# Ribonucleoside-diphosphate reductase (RRM1) in Sus scrofa [A0A287A8J7]

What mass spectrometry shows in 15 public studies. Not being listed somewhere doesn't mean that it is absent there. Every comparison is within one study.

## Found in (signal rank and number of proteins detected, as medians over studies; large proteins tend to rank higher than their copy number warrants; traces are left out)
IPEC-J2 cells — rank 230 of 2000 (1 study)
IPEC-J2 cells (Sus scrofa with Salmonella enterica) — rank 280 of 2100 (1 study)
anterior pituitary cells — rank 880 of 6400 (1 study)
pancreatic ductal organoids — rank 1300 of 8300 (1 study)
liver — rank 1400 of 5600 (1 study)
granulosa cells — rank 1200 of 3700 (2 studies, 1000 to 1400)
pancreas — rank 1600 of 6000 (1 study)
airway leukocytes — rank 1200 of 2400 (1 study)
cecum — rank 1600 of 3500 (1 study)
endometrium — rank 2100 of 5100 (1 study)
lung lower lobe — rank 1700 of 3200 (1 study)
breast — rank 1500 of 2200 (1 study)
lung — rank 2100 of 4200 (2 studies, 990 to 3300)
left atrium — rank 2500 of 5200 (1 study)
lung upper lobe — rank 1900 of 2900 (1 study)
ileum — rank 2100 of 3300 (1 study)
left ventricle — rank 2600 of 5000 (1 study)
right ventricle — rank 2700 of 5000 (1 study)
right atrium — rank 2800 of 5200 (1 study)
longissimus dorsi muscle — rank 3400 of 5100 (1 study)

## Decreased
liver of 3-day-old wild-type piglets; born to hyperglycemic mothers vs born to normoglycemic mothers: 1.9× (n=9)
longissimus dorsi muscle of small-body Lijiang pigs; 6 months vs 0 months old, small-body Lijiang pigs: 2× (n=3)